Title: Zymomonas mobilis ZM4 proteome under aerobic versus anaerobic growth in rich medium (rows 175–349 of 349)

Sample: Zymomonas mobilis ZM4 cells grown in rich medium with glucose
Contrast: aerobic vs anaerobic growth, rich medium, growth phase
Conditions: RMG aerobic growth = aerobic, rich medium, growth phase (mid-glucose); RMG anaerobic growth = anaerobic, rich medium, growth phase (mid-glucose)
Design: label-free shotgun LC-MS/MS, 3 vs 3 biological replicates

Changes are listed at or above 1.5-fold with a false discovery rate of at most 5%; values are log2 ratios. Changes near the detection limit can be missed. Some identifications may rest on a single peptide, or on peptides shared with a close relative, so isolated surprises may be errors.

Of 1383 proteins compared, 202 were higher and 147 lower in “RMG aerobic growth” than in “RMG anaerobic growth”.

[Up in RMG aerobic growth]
Sulfite reductase [NADPH] flavoprotein alpha-component (cysJ): +1.3, 3/3 agree
Sucrose-6-phosphate hydrolase (sacA): +1.2, 3/3 agree
Glutaredoxin (ZMO1873): +1.2, 3/3 agree
ZMOp33x015: +1.2, 3/3 agree
Exodeoxyribonuclease III Xth (ZMO1401): +1.2, 3/3 agree
Uncharacterized protein (ZMO0767): +1.2, 3/3 agree
CsbD family protein (ZMO0740): +1.2, 3/3 agree
Inner membrane protein YbhL (ZMO1352): +1.2, 3/3 agree
ZMOp36x048: +1.2, 3/3 agree
ZMO0003: +1.2, 3/3 agree
Transcriptional regulator, GntR family with aminotransferase domain (ZMO1944): +1.2, 3/3 agree
Thioredoxin domain protein (ZMO1705): +1.2, 3/3 agree
Aminotransferase (ZMO1950): +1.2, 3/3 agree
histidine kinase (ZMO1162): +1.1, 3/3 agree
Glucose-methanol-choline oxidoreductase (ZMO0787): +1.1, 3/3 agree
Metalloprotease (ZMO1341): +1.1, 3/3 agree
RNA polymerase sigma factor RpoH (rpoH): +1.1, 3/3 agree
UvrABC system protein B (uvrB): +1.1, 3/3 agree
Phage shock protein A, PspA (ZMO1063): +1.1, 3/3 agree
Membrane bound FAD containing D-sorbitol dehydrogenase (ZMO0786): +1.1, 3/3 agree
UTP--glucose-1-phosphate uridylyltransferase (ZMO1767): +1.1, 3/3 agree
TonB-dependent receptor plug (ZMO1475): +1.1, 3/3 agree
NADH:flavin oxidoreductase/NADH oxidase (ZMO1885): +1.1, 3/3 agree
Sulfite reductase [NADPH] hemoprotein beta-component (cysI): +1.0, 3/3 agree
diguanylate cyclase (ZMO0919): +1.0, 3/3 agree
Uncharacterized protein (ZMO1788): +1.0, 3/3 agree
Heat shock protein DnaJ domain protein (ZMO1545): +1.0, 3/3 agree
ZMO1424: +1.0, 3/3 agree
ZMO0836: +1.0, 3/3 agree
MscS Mechanosensitive ion channel (ZMO1781): +1.0, 3/3 agree
Aldo/keto reductase (ZMO1344): +1.0, 3/3 agree
Salt-induced outer membrane protein (ZMO1563): +1.0, 3/3 agree
Transcriptional regulator, TetR family (ZMO1547): +1.0, 3/3 agree
Heat shock protein HslVU, ATPase subunit HslU (ZMO0247): +1.0, 3/3 agree
DUF3618 domain-containing protein (ZMO1611): +1.0, 3/3 agree
PepSY-associated TM helix domain protein (ZMO1628): +1.0, 3/3 agree
Gluconate 2-dehydrogenase (Acceptor) (ZMO0788): +1.0, 3/3 agree
Bacterioferritin (ZMO1586): +1.0, 3/3 agree
Zinc-type alcohol dehydrogenase-like protein (ZMO1696): +1.0, 3/3 agree
Cytochrome c biogenesis protein transmembrane region (ZMO1389): +1.0, 3/3 agree
Endothelin-converting enzyme 1 (ZMO0722): +1.0, 3/3 agree
Oligopeptidase B (ZMO0490): +1.0, 3/3 agree
TonB-dependent siderophore receptor (ZMO0188): +0.9, 3/3 agree
Nucleoside triphosphate pyrophosphatase (ZMO0043): +0.9, 3/3 agree
GumN family protein (ZMO1447): +0.9, 3/3 agree
Exodeoxyribonuclease III Xth (ZMO1699): +0.9, 3/3 agree
ZMOp36x038: +0.9, 3/3 agree
SnoaL (ZMO0174): +0.9, 3/3 agree
Late embryogenesis abundant protein (ZMO0994): +0.9, 3/3 agree
Deoxyguanosinetriphosphate triphosphohydrolase (ZMO1485): +0.9, 3/3 agree
uroporphyrinogen-III C-methyltransferase (ZMO1271): +0.9, 3/3 agree
ATP-dependent Clp protease proteolytic subunit (clpP): +0.9, 3/3 agree
Hydrolases of the alpha/beta superfamily K06889 (ZMO1579): +0.9, 3/3 agree
Uncharacterized protein (ZMO0921): +0.9, 3/3 agree
YfdX protein (ZMO0694): +0.9, 3/3 agree
Uncharacterized protein (ZMO1728): +0.9, 3/3 agree
ZMO1698: +0.9, 3/3 agree
Proteinase inhibitor I42 chagasin domain-containing protein (ZMO1750): +0.9, 3/3 agree
ZMO0348: +0.8, 3/3 agree
ATP-dependent protease subunit HslV (hslV): +0.8, 3/3 agree
NHL repeat-containing protein (ZMO0072): +0.8, 3/3 agree
SsrA-binding protein (smpB): +0.8, 3/3 agree
Phosphomannomutase (ZMO0339): +0.8, 3/3 agree
Uncharacterized protein (ZMO1213): +0.8, 3/3 agree
Phosphate regulon transcriptional regulatory protein PhoB (ZMO1164): +0.8, 3/3 agree
FAD linked oxidase domain protein (ZMO1008): +0.8, 3/3 agree
Sugar transporter (ZMO0293): +0.8, 3/3 agree
ZMOp39x031: +0.8, 3/3 agree
Alpha/beta hydrolase fold protein (ZMO1466): +0.8, 3/3 agree
Mutant aldo/keto reductase (ZMO0976): +0.8, 3/3 agree
ZMOp33x019: +0.8, 3/3 agree
Phenazine biosynthesis protein PhzF family (ZMO1800): +0.8, 3/3 agree
ZMO1584: +0.8, 3/3 agree
histidine kinase (ZMO0258): +0.8, 3/3 agree
Transcriptional regulator, LysR family (ZMO1574): +0.7, 3/3 agree
ZMO0712: +0.7, 3/3 agree
ZMOp32x008: +0.7, 3/3 agree
Heavy metal transport/detoxification protein (ZMO0916): +0.7, 3/3 agree
Parvulin-like PPIase (ZMO1312): +0.7, 3/3 agree
ZMOp36x022: +0.7, 3/3 agree
CBS domain containing protein (ZMO0073): +0.7, 3/3 agree
DUF4136 domain-containing protein (ZMO1641): +0.7, 3/3 agree
Gluconate 2-dehydrogenase (Acceptor) (ZMO1284): +0.7, 3/3 agree
ZMO1096: +0.7, 3/3 agree
Two component transcriptional regulator, winged helix family (ZMO0257): +0.7, 3/3 agree
Alpha/beta fold family hydrolase-like protein (ZMO1021): +0.7, 3/3 agree
Nitrilase/cyanide hydratase and apolipoprotein N-acyltransferase (ZMO1207): +0.7, 3/3 agree
MscS Mechanosensitive ion channel (ZMO1331): +0.7, 3/3 agree
Two component, sigma54 specific, transcriptional regulator, Fis family (ZMO1124): +0.7, 3/3 agree
Periplasmic glucan biosynthesis protein MdoG (ZMO0905): +0.7, 3/3 agree
Transcriptional regulator, MarR family (ZMO0940): +0.7, 3/3 agree
SapC family protein (ZMO1009): +0.7, 3/3 agree
DNA polymerase III chi subunit HolC (ZMO1308): +0.7, 3/3 agree
Thioredoxin (ZMO1097): +0.6, 3/3 agree
Ferric uptake regulator, Fur family (ZMO1235): +0.6, 3/3 agree
DNA topoisomerase 1 (topA): +0.6, 3/3 agree
4-diphosphocytidyl-2C-methyl-D-erythritol synthase (ZMO0353): +0.6, 3/3 agree
Signal peptidase I (ZMO1710): +0.6, 3/3 agree
Fmu (Sun) domain protein (ZMO0017): +0.6, 3/3 agree
Chaperone DnaJ domain protein (ZMO1690): +0.6, 3/3 agree
Chemotaxis protein CheA (ZMO0083): +0.6, 3/3 agree
ZMO0311: +0.6, 3/3 agree
Glyoxalase/bleomycin resistance protein/dioxygenase (ZMO1721): +0.6, 3/3 agree
Ancillary SecYEG translocon subunit/Cell division coordinator CpoB TPR domain-containing protein (ZMO0449): +0.6, 3/3 agree
DUF4062 domain-containing protein (ZMO1966): +0.6, 3/3 agree
adenosine deaminase (ZMO0655): +0.6, 3/3 agree
TPM domain-containing protein (ZMO1042): +0.6, 3/3 agree
Alcohol dehydrogenase GroES domain protein (ZMO1993): +0.6, 3/3 agree
17 kDa surface antigen (ZMO0435): +0.6, 3/3 agree

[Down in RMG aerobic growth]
Methyltransferase type 12 (ZMO0776): -0.8, 3/3 agree
Large ribosomal subunit protein bL33 (rpmG): -0.8, 3/3 agree
Acid phosphatase (phoC): -0.8, 3/3 agree
Thymidylate kinase (ZMO1317): -0.8, 3/3 agree
histidine kinase (ZMO1962): -0.8, 3/3 agree
RiboL-PSP-HEPN domain-containing protein (ZMO0011): -0.8, 3/3 agree
DUF3617 family protein (ZMO1251): -0.8, 3/3 agree
ZMO1669: -0.8, 3/3 agree
Sel1 domain protein repeat-containing protein (ZMO0026): -0.8, 3/3 agree
ZMO1321: -0.8, 3/3 agree
L-serine dehydratase (ZMO0189): -0.8, 3/3 agree
DUF885 domain-containing protein (ZMO0912): -0.8, 3/3 agree
Sigma54 specific transcriptional regulator, Fis family (ZMO0631): -0.8, 3/3 agree
ATP synthase subunit alpha (atpA): -0.8, 3/3 agree
tRNA N6-adenosine threonylcarbamoyltransferase (tsaD): -0.8, 3/3 agree
CDP-glycerol:poly(Glycerophosphate) glycerophosphotransferase (ZMO1734): -0.8, 2/2 agree
ABC transporter related protein (ZMO0910): -0.8, 3/3 agree
RND efflux system, outer membrane lipoprotein, NodT family (ZMO1429): -0.8, 3/3 agree
ATP synthase subunit beta (atpD): -0.8, 3/3 agree
Uncharacterized protein (ZMO1473): -0.8, 3/3 agree
Uncharacterized protein ZMO1242 (ZMO1242): -0.8, 3/3 agree
Class I peptide chain release factor (ZMO0506): -0.8, 2/2 agree
DNA-directed RNA polymerase subunit omega (rpoZ): -0.8, 3/3 agree
Ketol-acid reductoisomerase (NADP(+)) (ilvC): -0.8, 3/3 agree
Glucose-6-phosphate 1-dehydrogenase (zwf): -0.8, 3/3 agree
3-isopropylmalate dehydratase small subunit (leuD): -0.8, 3/3 agree
Metallophosphoesterase (ZMO0131): -0.7, 3/3 agree
Binding-protein-dependent transport systems inner membrane component (ZMO0571): -0.7, 3/3 agree
Peptidase S10 serine carboxypeptidase (ZMO1291): -0.7, 3/3 agree
DUF3617 family protein (ZMO0747): -0.7, 2/2 agree
ZMO1622: -0.7, 3/3 agree
tRNA-2-methylthio-N(6)-dimethylallyladenosine synthase (miaB): -0.7, 3/3 agree
ZMOp36x031: -0.7, 3/3 agree
Glucose facilitated diffusion protein (glf): -0.7, 3/3 agree
Uncharacterized protein (ZMO0502): -0.7, 3/3 agree
Pyrimidine 5'-nucleotidase (ZMO0430): -0.7, 3/3 agree
Flagellar assembly protein FliH (ZMO0636): -0.7, 3/3 agree
ZMO1496: -0.7, 3/3 agree
Prolyl oligopeptidase (ZMO0794): -0.7, 3/3 agree
Arginine/ornithine succinyltransferase subunit (ZMO0657): -0.7, 3/3 agree
Diacylglycerol kinase catalytic region (ZMO1391): -0.7, 3/3 agree
histidine kinase (ZMO1105): -0.7, 3/3 agree
Carbohydrate-selective porin OprB (ZMO0847): -0.7, 3/3 agree
Protein-export protein SecB (secB): -0.7, 3/3 agree
Efflux transporter, RND family, MFP subunit (ZMO1430): -0.7, 3/3 agree
3-isopropylmalate dehydratase large subunit (leuC): -0.7, 3/3 agree
ZMO0669: -0.7, 3/3 agree
Enolase (eno): -0.7, 3/3 agree
Chromosomal replication initiator protein DnaA (dnaA): -0.7, 3/3 agree
DUF2141 domain-containing protein (ZMO1392): -0.7, 3/3 agree
Succinylglutamic semialdehyde dehydrogenase (ZMO1272): -0.7, 3/3 agree
Nitrogen regulatory protein P-II (ZMO0492): -0.7, 3/3 agree
Transcriptional regulator, LacI family (ZMO1283): -0.6, 3/3 agree
Secreted protein (ZMO1976): -0.6, 3/3 agree
TonB-dependent receptor (ZMO1694): -0.6, 3/3 agree
Pyruvate formate-lyase-activating enzyme (ZMO1569): -0.6, 3/3 agree
Presqualene diphosphate synthase (hpnD): -0.6, 3/3 agree
Imidazoleglycerol-phosphate dehydratase (hisB): -0.6, 3/3 agree
ZMO1407: -0.6, 3/3 agree
Sel1 domain protein repeat-containing protein (ZMO0133): -0.6, 2/2 agree
Small ribosomal subunit protein bS21 (rpsU): -0.6, 3/3 agree
ZMO1812: -0.6, 3/3 agree
GatB/YqeY domain-containing protein (ZMO1619): -0.6, 3/3 agree
beta-lactamase (ZMO1967): -0.6, 3/3 agree
Glycerol-3-phosphate dehydrogenase [NAD(P)+] (gpsA): -0.6, 3/3 agree
Transcriptional regulator, CarD family (ZMO0221): -0.6, 3/3 agree